Proteins of the coastal East China Sea plankton community outside a Prorocentrum donghaiense bloom [1-214 of 9020]

Prorocentrum donghaiense is a marine dinoflagellate that forms large harmful algal blooms in the coastal East China Sea. This sample is the plankton community collected during the non-bloom period, before or apart from the bloom. Proteins were identified against a database assembled from transcripts sequenced from the same seawater samples, so the identifications can come from any organism present, not only the dinoflagellate.

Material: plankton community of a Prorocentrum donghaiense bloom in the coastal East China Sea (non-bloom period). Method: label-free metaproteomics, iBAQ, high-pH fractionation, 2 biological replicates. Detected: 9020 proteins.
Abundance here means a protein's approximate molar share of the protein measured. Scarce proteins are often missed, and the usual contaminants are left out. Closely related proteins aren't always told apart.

| Rank | Gene or accession | Name | Matched species | Abundance (ppm) |
| --- | --- | --- | --- | --- |
| 1 | Unigene168228_All |  |  | 36000 |
| 2 | CL400.Contig10_All | 1-361 110 1192 chloroplast peridinin-chlorophyll a-binding protein precursor | Alexandrium tamarense | 35000 |
| 3 | Unigene78801_All | 1-77 1 231 precursor cytochrome c6 | Chlorella vulgaris | 27000 |
| 4 | Unigene20521_All | 1-150 236 685 chloroplast photosystem II 12 kDa extrinsic protein | Heterocapsa triquetra | 23000 |
| 5 | Unigene78657_All | 1-371 79 1191 peridin-chlorophyll a protein precursor | Amphidinium carterae | 17000 |
| 6 | CL400.Contig14_All | 1-361 309 1391 chloroplast peridinin-chlorophyll a-binding protein precursor | Alexandrium tamarense | 11000 |
| 7 | Unigene78658_All | 1-161 3 485 peridin-chlorophyll a protein precursor | Amphidinium carterae | 11000 |
| 8 | Unigene98241_All | 1-156 85 552 light-harvesting protein, partial | Symbiodinium sp. C3 | 11000 |
| 9 | CL2972.Contig7_All | 1-156 247 714 cytochrome c550 (chloroplast) | Chrysochromulina sp. CCMP291 | 9100 |
| 10 | Unigene78655_All | 1-369 113 1219 peridin-chlorophyll a protein precursor | Amphidinium carterae | 8600 |
| 11 | Unigene14284_All |  |  | 8100 |
| 12 | CL29255.Contig1_All | 1-226 5 682 chloroplast soluble peridinin-chlorophyll a-binding protein precursor | Symbiodinium sp. clade B isolate HIAp | 6400 |
| 13 | Unigene157104_All | 1-113 109 447 60S ribosomal protein L32 | Pfiesteria piscicida | 6400 |
| 14 | CL36701.Contig1_All | 1-103 34 342 Histone H4 | Triticum urartu | 5600 |
| 15 | Unigene121525_All | 1-102 179 484 PREDICTED: cold shock protein 2-like | Brassica rapa | 5500 |
| 16 | Unigene59226_All | 1-194 1 582 ubiquitin-superoxide dismutase fusion protein | Guillardia theta | 5400 |
| 17 | CL206.Contig24_All | 1-191 73 645 ribosomal protein S5 | Karlodinium veneficum | 5300 |
| 18 | CL28.Contig12_All | 1-452 35 1390 probable S-adenosylmethionine synthetase | Thalassiosira pseudonana | 5100 |
| 19 | CL68926.Contig7_All | Tubulin beta-1 chain |  | 5100 |
| 20 | Unigene4452_All | 1-87 132 392 small nuclear ribonucleoprotein E | Hevea brasiliensis | 4700 |
| 21 | Unigene422493_All |  |  | 4600 |
| 22 | CL27285.Contig5_All | 1-366 92 1189 chloroplast soluble peridinin-chlorophyll a-binding protein precursor | Symbiodinium sp. clade B isolate PurPflex | 4500 |
| 23 | Unigene44016_All | 1-113 62 400 small nuclear ribonucleoprotein Sm D1 | Karlodinium veneficum | 4500 |
| 24 | CL2139.Contig2_All | 1-147 59 499 unknown protein | Heterocapsa triquetra | 4300 |
| 25 | CL2535.Contig1_All | 1-746 52 2289 light-harvesting polyprotein precursor | Amphidinium carterae | 4300 |
| 26 | Unigene19472_All | 1-186 91 648 ribosomal protein L18 | Karlodinium veneficum | 4100 |
| 27 | Unigene100_All | 1-469 2 1408 light-harvesting polyprotein precursor | Amphidinium carterae | 4100 |
| 28 | Unigene196184_All | 1-256 66 833 triose-phosphate isomerase | Emiliania huxleyi | 4000 |
| 29 | CL925.Contig2_All | 1-320 83 1042 oxygen evolving enhancer 1 precursor | Heterocapsa triquetra | 3900 |
| 30 | CL214.Contig44_All | Ribulose bisphosphate carboxylase |  | 3800 |
| 31 | Unigene145374_All | 1-154 149 610 transcription factor BTF3-like protein | Phytophthora sojae | 3700 |
| 32 | CL63219.Contig7_All | 1-250 111 860 hypothetical protein EMIHUDRAFT_356503 | Emiliania huxleyi | 3600 |
| 33 | Unigene156951_All | 1-183 76 624 ribosomal protein L17 | Amphidinium carterae | 3600 |
| 34 | Unigene118390_All | Peridinin-chlorophyll a-binding protein, chloroplastic | Symbiodinium sp. | 3500 |
| 35 | Unigene822_All | 1-293 1 879 chloroplast cytochrome f | Heterocapsa triquetra | 3500 |
| 36 | CL68814.Contig32_All | 1-495 163 1647 mitochondrial ATP synthase F1 beta subunit-like protein 1 | Karlodinium veneficum | 3400 |
| 37 | CL4133.Contig7_All | 1-398 52 1245 chloroplast ferredoxin-NADP{+) reductase | Heterocapsa triquetra | 3400 |
| 38 | Unigene20624_All | 1-291 103 975 chloroplast ATP synthase gamma subunit | Heterocapsa triquetra | 3400 |
| 39 | CL39639.Contig1_All | 1-39 3 119 Peridinin-chlorophyll a-binding protein, chloroplastic | Symbiodinium sp. | 3400 |
| 40 | Unigene78659_All | 1-123 2 370 peridin-chlorophyll a protein precursor | Amphidinium carterae | 3300 |
| 41 | Unigene86036_All | 1-112 91 426 hypothetical protein AURANDRAFT_28438 | Aureococcus anophagefferens | 3300 |
| 42 | Unigene59557_All | 1-186 114 671 ribosomal protein L18A | Karlodinium veneficum | 3300 |
| 43 | Unigene102864_All | 1-154 67 528 mitochondrial ATP synthase F1 delta subunit | Karlodinium veneficum | 3200 |
| 44 | CL5548.Contig3_All | 1-227 109 789 predicted protein | Thalassiosira pseudonana | 3200 |
| 45 | CL1531.Contig1_All | 1-121 75 437 40S ribosomal protein S10 | Karlodinium veneficum | 3200 |
| 46 | Unigene98250_All | 1-172 126 641 unknown protein | Heterocapsa triquetra | 3200 |
| 47 | CL16886.Contig5_All | 1-208 162 785 predicted protein | Phaeodactylum tricornutum | 3000 |
| 48 | Unigene109802_All |  | Oryza sativa | 3000 |
| 49 | CL5257.Contig1_All | 1-61 1 183 trichocyst-like protein 2 | Pyrenomonas helgolandii | 3000 |
| 50 | CL59264.Contig1_All | 1-250 78 827 chloroplast light harvesting complex protein | Heterocapsa triquetra | 3000 |
| 51 | CL400.Contig18_All | 1-365 81 1175 chloroplast peridinin-chlorophyll a-binding protein precursor | Alexandrium tamarense | 2900 |
| 52 | Unigene78541_All | 1-235 103 807 14-3-3 protein | Heterocapsa rotundata | 2900 |
| 53 | Unigene68537_All | 1-121 5 367 hypothetical protein H257_10853, partial | Aphanomyces astaci | 2900 |
| 54 | Unigene106920_All | 1-105 96 410 histone H4 | Ectocarpus siliculosus | 2900 |
| 55 | Unigene49_All | 1-547 905 2545 light-harvesting polyprotein precursor | Amphidinium carterae | 2900 |
| 56 | CL67760.Contig1_All | 1-117 1 351 putative histone H2B | Emiliania huxleyi | 2900 |
| 57 | CL66817.Contig3_All | 1-325 184 1158 chloroplast photosystem I subunit XI | Heterocapsa triquetra | 2800 |
| 58 | CL57231.Contig2_All | 1-71 3 215 predicted protein | Physcomitrella patens | 2800 |
| 59 | CL818.Contig1_All | 1-135 3 407 hypothetical protein AALP_AA8G159300 | Arabis alpina | 2700 |
| 60 | Unigene22152_All | 1-138 107 520 hypothetical protein SELMODRAFT_172403 | Selaginella moellendorffii | 2700 |
| 61 | Unigene435788_All |  |  | 2700 |
| 62 | Unigene11012_All | 1-255 110 874 ribosomal protein S4, component of cytosolic 80S ribosome and 40S small subunit | Chlamydomonas reinhardtii | 2600 |
| 63 | CL68963.Contig1_All | 1-104 161 472 H+-or Na+-translocating f-type, v-type and A-type ATPase superfamily | Micromonas pusilla | 2600 |
| 64 | CL30062.Contig2_All | 1-193 7 585 chloroplast light harvesting complex protein | Heterocapsa triquetra | 2500 |
| 65 | Unigene98261_All | 1-187 102 662 PREDICTED: 40S ribosomal protein S9-2-like | Oryza brachyantha | 2500 |
| 66 | Unigene73536_All | 1-63 414 602 PREDICTED: cytochrome c oxidase subunit 5b-1, mitochondrial | Cucumis melo | 2500 |
| 67 | Unigene60_All | 1-668 41 2044 light-harvesting polyprotein precursor | Amphidinium carterae | 2400 |
| 68 | Unigene62558_All | 1-126 136 513 unknown protein | Heterocapsa triquetra | 2400 |
| 69 | Unigene27_All | 1-529 61 1647 light-harvesting polyprotein precursor | Amphidinium carterae | 2400 |
| 70 | CL45519.Contig1_All | 1-74 267 488 unknown | Noctiluca scintillans | 2300 |
| 71 | Unigene164_All | 1-439 2 1318 beta-tubulin | Karenia brevis | 2300 |
| 72 | CL9926.Contig2_All | 1-133 375 773 chloroplast cytochrome b6 | Heterocapsa triquetra | 2200 |
| 73 | Unigene12150_All | 1-105 24 338 hypothetical protein EMIHUDRAFT_442529 | Emiliania huxleyi | 2100 |
| 74 | CL6252.Contig12_All | 1-118 41 394 60s acidic ribosomal protein p1 | Pfiesteria piscicida | 2100 |
| 75 | CL1575.Contig22_All | 1-127 82 462 unnamed protein product | Albugo candida | 2100 |
| 76 | CL5652.Contig1_All | 1-409 67 1293 chloroplast phosphoribulokinase | Lingulodinium polyedrum | 2100 |
| 77 | CL16372.Contig2_All | 1-167 47 547 chloroplast cytochrome c6 | Heterocapsa triquetra | 2100 |
| 78 | CL31604.Contig2_All | 1-211 74 706 unknown protein | Heterocapsa triquetra | 2000 |
| 79 | CL1438.Contig4_All | 1-339 210 1226 chloroplast fructose-1,6-bisphosphatase | Lingulodinium polyedrum | 2000 |
| 80 | Unigene157080_All | 1-155 3 467 phycoerythrin alpha-subunit 1-1 | Rhodomonas minuta | 1900 |
| 81 | CL1774.Contig10_All | 1-774 102 2423 hypothetical protein EMIHUDRAFT_98324 | Emiliania huxleyi | 1900 |
| 82 | Unigene80915_All | 1-366 56 1153 light-harvesting protein, partial | Symbiodinium sp. C3 | 1900 |
| 83 | Unigene6_All | 1-560 54 1733 light-harvesting polyprotein precursor | Amphidinium carterae | 1900 |
| 84 | Unigene164757_All |  |  | 1900 |
| 85 | CL23658.Contig3_All | 1-108 96 419 hypothetical protein THAOC_18320 | Thalassiosira oceanica | 1800 |
| 86 | Unigene520019_All | 1-152 3 458 ADP-ribosylation factor | Pfiesteria piscicida | 1800 |
| 87 | Unigene97867_All | 1-470 65 1474 translation elongation factor-like protein | Heterocapsa rotundata | 1800 |
| 88 | Unigene1555_All | 1-91 458 730 predicted protein | Phaeodactylum tricornutum | 1800 |
| 89 | CL3468.Contig6_All | 1-166 88 585 hypothetical protein, partial | Prorocentrum minimum | 1700 |
| 90 | CL9347.Contig49_All | 1-232 93 788 60S ribosomal proteins L8 and L2/40S ribosomal protein S15 fusion protein | Oxyrrhis marina | 1700 |
| 91 | CL960.Contig3_All |  |  | 1700 |
| 92 | Unigene117064_All | 1-646 85 2022 heat shock protein 70 | Prorocentrum minimum | 1700 |
| 93 | Unigene420565_All | 1-145 59 493 40S ribosomal protein S16 | Oxyrrhis marina | 1700 |
| 94 | Unigene99568_All | 1-367 65 1165 chloroplast peridinin-chlorophyll a-binding protein precursor | Alexandrium tamarense | 1600 |
| 95 | Unigene175764_All | 1-298 131 1024 putative mitochondrial ADP/ATP translocase | Pyrocystis lunula | 1600 |
| 96 | Unigene204903_All | 1-100 5 304 PREDICTED: histone H2B | Nicotiana sylvestris | 1600 |
| 97 | CL58056.Contig10_All | 1-342 85 1110 glyceraldehyde-3-phosphate dehydrogenase | Lepidodinium chlorophorum | 1600 |
| 98 | CL397.Contig6_All | 1-151 85 537 ribosomal protein S13 | Heterocapsa triquetra | 1600 |
| 99 | Unigene117991_All | 1-207 104 724 40S ribosomal protein S8 | Saprolegnia parasitica | 1600 |
| 100 | Unigene161467_All | 1-121 83 445 mitochondrial glycine cleavage system H-like protein 1 | Karlodinium veneficum | 1500 |
| 101 | CL5568.Contig3_All | 1-364 337 1428 hypothetical protein GUITHDRAFT_159426 | Guillardia theta | 1500 |
| 102 | Unigene175836_All | 1-194 42 623 triose-phosphate isomerase | Emiliania huxleyi | 1500 |
| 103 | Unigene284694_All | 1-83 3 251 alpha-tubulin 3 | Salix arbutifolia | 1500 |
| 104 | Unigene176095_All | 1-262 95 880 60S ribosomal protein | Saccharum hybrid | 1500 |
| 105 | Unigene204770_All | 1-233 40 738 PREDICTED: bifunctional monodehydroascorbate reductase and carbonic anhydrase nectarin-3-like | Setaria italica | 1400 |
| 106 | Unigene195987_All | 1-146 3 440 40S ribosomal protein S18, partial | Prorocentrum minimum | 1400 |
| 107 | Unigene53768_All |  |  | 1400 |
| 108 | Unigene1190_All | 1-116 97 444 40S ribosomal protein S24 | Pfiesteria piscicida | 1400 |
| 109 | CL5329.Contig8_All |  | Ectocarpus siliculosus | 1400 |
| 110 | Unigene20665_All | 1-214 109 750 conserved hypothetical protein | Pfiesteria piscicida | 1400 |
| 111 | CL20688.Contig1_All | 1-61 261 443 trichocyst-like protein 3-1 | Pyrenomonas helgolandii | 1400 |
| 112 | Unigene187710_All |  |  | 1300 |
| 113 | Unigene28777_All | 1-126 80 457 ribosomal protein S17 | Karlodinium veneficum | 1300 |
| 114 | CL7068.Contig3_All | 1-133 508 906 L-3-phosphoserine phosphatase | Prorocentrum minimum | 1300 |
| 115 | CL18526.Contig2_All | 1-123 110 478 G-strand telomere-binding protein | Prorocentrum minimum | 1300 |
| 116 | CL38563.Contig6_All |  | Musa acuminata | 1300 |
| 117 | CL32709.Contig4_All | 1-165 72 566 translation initiation factor 5A | Amphidinium carterae | 1300 |
| 118 | CL4361.Contig8_All | 1-141 133 555 unknown | Pfiesteria piscicida | 1300 |
| 119 | Unigene119664_All | 1-594 2 1783 light-harvesting polyprotein precursor | Amphidinium carterae | 1300 |
| 120 | Unigene117649_All | 1-240 128 847 hypothetical protein JCGZ_08960 | Jatropha curcas | 1300 |
| 121 | CL32066.Contig2_All | 1-156 10 477 predicted protein | Thalassiosira pseudonana | 1300 |
| 122 | Unigene51649_All |  |  | 1300 |
| 123 | CL4133.Contig9_All | 1-406 76 1293 chloroplast ferredoxin-NADP{+) reductase | Heterocapsa triquetra | 1200 |
| 124 | Unigene155373_All |  |  | 1200 |
| 125 | Unigene140139_All | 1-106 74 391 basic chromosomal protein HCC3 | Crypthecodinium cohnii | 1200 |
| 126 | Unigene156629_All | 1-143 106 534 hypothetical protein PPTG_16130 | Phytophthora parasitica | 1200 |
| 127 | CL400.Contig15_All | 1-252 61 816 peridinin-chlorophyll a-binding protein PCP precursor | Lingulodinium polyedrum | 1200 |
| 128 | Unigene178757_All | 1-131 34 426 hypothetical protein THAPSDRAFT_35934 | Thalassiosira pseudonana | 1200 |
| 129 | CL27285.Contig2_All | 1-370 58 1167 peridin-chlorophyll a protein precursor | Amphidinium carterae | 1200 |
| 130 | Unigene6378_All |  |  | 1200 |
| 131 | CL6223.Contig9_All | 1-102 120 425 major basic nuclear protein | Prorocentrum minimum | 1200 |
| 132 | CL49511.Contig2_All |  |  | 1200 |
| 133 | CL3624.Contig6_All | 1-246 245 982 Mitochondrial substrate/solute carrier | Ostreococcus tauri | 1200 |
| 134 | Unigene410982_All |  |  | 1200 |
| 135 | CL5268.Contig20_All | 1-149 71 517 40S ribosomal S14 | Prorocentrum minimum | 1200 |
| 136 | Unigene31506_All | 1-172 3 518 predicted protein | Hordeum vulgare | 1200 |
| 137 | Unigene508671_All | 1-99 1 297 photosystem II cytochrome c550 (chloroplast) | Chaetoceros simplex | 1100 |
| 138 | Unigene78648_All | Peridinin-chlorophyll a-binding protein 2, chloroplastic | Amphidinium carterae | 1100 |
| 139 | CL50601.Contig2_All | 1-214 13 654 60S ribosomal protein L10a | Chlorella vulgaris | 1100 |
| 140 | Unigene126527_All | 1-343 16 1044 photosystem II D1 subunit (chloroplast) | Prorocentrum minimum | 1100 |
| 141 | Unigene94466_All |  |  | 1100 |
| 142 | Unigene357076_All |  |  | 1100 |
| 143 | Unigene156626_All | 1-143 99 527 hypothetical protein PPTG_16130 | Phytophthora parasitica | 1100 |
| 144 | CL5652.Contig10_All | 1-410 26 1255 chloroplast phosphoribulokinase | Heterocapsa triquetra | 1100 |
| 145 | Unigene54513_All |  |  | 1100 |
| 146 | CL8075.Contig1_All | Histone H2B | Olisthodiscus luteus | 1100 |
| 147 | CL46870.Contig2_All | 1-129 147 533 hypothetical protein EMIHUDRAFT_445015 | Emiliania huxleyi | 1100 |
| 148 | Unigene35442_All |  |  | 1100 |
| 149 | Unigene89524_All | 1-218 34 687 40S ribosomal protein S3 | Cyanidioschyzon merolae | 1100 |
| 150 | Unigene11626_All | 1-257 20 790 component of cytosolic 80S ribosome and 40S small subunit | Volvox carteri | 1100 |
| 151 | Unigene112822_All |  |  | 1100 |
| 152 | CL31813.Contig2_All | 1-194 214 795 ATP-dependent, proteolytic subunit | Chroomonas mesostigmatica | 1100 |
| 153 | Unigene50625_All | 1-116 52 399 conserved unknown protein | Ectocarpus siliculosus | 1000 |
| 154 | Unigene194450_All |  |  | 1000 |
| 155 | Unigene42881_All | 1-139 120 536 hypothetical protein EMIHUDRAFT_445015 | Emiliania huxleyi | 1000 |
| 156 | Unigene160533_All | 1-198 25 618 fucoxanthin chlorophyll a/c protein 2 | Thalassiosira pseudonana | 1000 |
| 157 | CL3259.Contig2_All | 1-235 79 783 PREDICTED: proteasome subunit alpha type-2-B | Nelumbo nucifera | 1000 |
| 158 | Unigene684221_All | 1-69 29 235 predicted protein | Phaeodactylum tricornutum | 1000 |
| 159 | Unigene111147_All | 1-375 24 1148 hypothetical protein PHYSODRAFT_353589 | Phytophthora sojae | 1000 |
| 160 | Unigene280034_All | 1-79 2 238 40S ribosomal protein S24 | Pfiesteria piscicida | 1000 |
| 161 | Unigene109687_All | 1-293 47 925 ADP,ATP carrier protein | Auxenochlorella protothecoides | 1000 |
| 162 | Unigene62279_All | 1-79 307 543 50S ribosomal protein L31 | Bathycoccus prasinos | 990 |
| 163 | CL18922.Contig2_All | 1-123 108 476 hypothetical protein GUITHDRAFT_70798 | Guillardia theta | 990 |
| 164 | Unigene98721_All | 1-233 74 772 14-3-3-like protein | Karlodinium veneficum | 990 |
| 165 | CL5681.Contig2_All | 1-395 482 1666 light-harvesting protein, partial | Symbiodinium sp. C3 | 990 |
| 166 | Unigene133895_All | 1-80 1 240 phycoerythrin alpha-subunit 1-2 | Rhodomonas minuta | 990 |
| 167 | CL21722.Contig1_All | 1-264 62 853 inorganic pyrophosphatase | Nannochloropsis gaditana | 990 |
| 168 | CL68926.Contig1_All | 1-403 18 1226 beta-tubulin | Phytophthora infestans | 980 |
| 169 | CL23413.Contig2_All | 1-1000 994 3993 chloroplast phosphoglycerate kinase precursor | Euglena gracilis | 970 |
| 170 | Unigene163650_All | 1-119 27 383 phycoerythrin alpha-subunit 1-1 | Rhodomonas minuta | 970 |
| 171 | Unigene196155_All | 1-283 50 898 light-harvesting protein, partial | Symbiodinium sp. C3 | 970 |
| 172 | Unigene944_All | 1-383 75 1223 ribosomal protein L4, component of cytosolic 80S ribosome and 60S large subunit | Chlamydomonas reinhardtii | 970 |
| 173 | Unigene109094_All | 1-208 6 629 PREDICTED: 60S ribosomal protein L10-1 | Brachypodium distachyon | 970 |
| 174 | CL538.Contig12_All | 1-206 90 707 60S ribosomal protein L10 | Cyanidioschyzon merolae | 970 |
| 175 | Unigene458227_All | 1-125 154 528 hypothetical protein SELMODRAFT_93128 | Selaginella moellendorffii | 960 |
| 176 | Unigene156518_All | 1-487 96 1556 hypothetical protein GUITHDRAFT_97260 | Guillardia theta | 960 |
| 177 | Unigene49460_All | 1-464 67 1458 predicted protein | Hordeum vulgare | 950 |
| 178 | Unigene40009_All | 1-193 61 639 GTP-binding protein SAR1 | Phytophthora infestans | 940 |
| 179 | Unigene70554_All | 1-237 66 776 PREDICTED: 60S ribosomal protein L7-2 | Nelumbo nucifera | 920 |
| 180 | Unigene107810_All | 1-138 17 430 60S ribosomal protein L23 putative | Albugo laibachii | 920 |
| 181 | Unigene117002_All | 1-667 7 2007 heat shock protein 70B | Chlamydomonas reinhardtii | 910 |
| 182 | Unigene291312_All | 1-191 25 597 predicted protein | Thalassiosira pseudonana | 900 |
| 183 | Unigene20783_All | 1-192 102 677 ribosomal protein S7 | Karlodinium veneficum | 900 |
| 184 | Unigene70139_All | 1-235 11 715 hypothetical protein H257_04494 | Aphanomyces astaci | 900 |
| 185 | CL63180.Contig1_All | 1-146 32 469 60S ribosomal protein L27 | Phytophthora infestans | 890 |
| 186 | Unigene150391_All |  |  | 890 |
| 187 | Unigene120377_All | 1-149 319 765 predicted protein | Micromonas pusilla | 890 |
| 188 | CL8729.Contig4_All | 1-325 171 1145 unnamed protein product | Blastocystis hominis | 890 |
| 189 | CL49773.Contig1_All | 1-218 286 939 predicted protein | Thalassiosira pseudonana | 880 |
| 190 | Unigene129006_All | 1-130 13 402 phycoerythrin alpha-subunit 1-2 | Rhodomonas minuta | 870 |
| 191 | CL9288.Contig2_All | 1-172 122 637 unknown | Karlodinium veneficum | 870 |
| 192 | CL6852.Contig2_All | 1-168 176 679 hypothetical protein VOLCADRAFT_103490 | Volvox carteri | 860 |
| 193 | CL25784.Contig1_All |  |  | 860 |
| 194 | Unigene61456_All | 1-132 308 703 ribosomal protein L16 | Oocystis solitaria | 860 |
| 195 | CL6616.Contig2_All |  |  | 860 |
| 196 | CL1637.Contig14_All | 1-130 89 478 40S ribosomal protein S15A | Galdieria sulphuraria | 840 |
| 197 | CL24166.Contig1_All | 1-129 2 388 unknown | Noctiluca scintillans | 840 |
| 198 | Unigene198041_All | 1-99 112 408 60S ribosomal protein L24 | Karlodinium veneficum | 840 |
| 199 | Unigene166115_All |  |  | 830 |
| 200 | Unigene182914_All |  |  | 830 |
| 201 | Unigene65047_All | 1-170 350 859 beta-hydroxyacyl-acp dehydratase precursor | Nannochloropsis gaditana | 820 |
| 202 | CL68732.Contig6_All |  |  | 820 |
| 203 | Unigene3052_All | 1-235 91 795 unnamed protein product | Albugo candida | 820 |
| 204 | CL55481.Contig2_All | 1-110 17 346 PREDICTED: 60S acidic ribosomal protein P2B-like | Fragaria vesca | 820 |
| 205 | Unigene82238_All | 1-511 889 2421 ATP synthase beta chain (chloroplast) | Prorocentrum minimum | 820 |
| 206 | CL67064.Contig2_All | 1-285 159 1013 hypothetical protein SELMODRAFT_413029 | Selaginella moellendorffii | 820 |
| 207 | CL66036.Contig2_All | 1-56 10 177 putative plastid light harvesting protein isoform 32 | Aureococcus anophagefferens | 820 |
| 208 | CL56874.Contig4_All | 1-167 68 568 hypothetical protein Naga_100013g33 | Nannochloropsis gaditana | 810 |
| 209 | Unigene67_All | 1-449 308 1654 light-harvesting protein, partial | Symbiodinium sp. C3 | 810 |
| 210 | CL1629.Contig1_All | 1-363 56 1144 light-harvesting protein, partial | Symbiodinium sp. C3 | 800 |
| 211 | Unigene63406_All | 1-77 123 353 cytochrome b559 alpha subunit | Heterocapsa triquetra | 790 |
| 212 | Unigene17243_All |  |  | 780 |
| 213 | CL970.Contig4_All |  |  | 780 |
| 214 | CL68281.Contig1_All | 1-413 16 1254 PREDICTED: 26S protease regulatory subunit 6B homolog | Eucalyptus grandis | 780 |

Light harvesting dominates the top of the list, notably several peridinin-chlorophyll a-binding proteins, the water-soluble antenna typical of peridinin-containing dinoflagellates. Photosynthetic electron transport proteins such as cytochrome c6, cytochrome c550, cytochrome f and the photosystem II extrinsic proteins sit alongside ribosomal proteins. Many entries are transcript assemblies with no annotation or only a hypothetical-protein label, and taxonomic origin is mixed.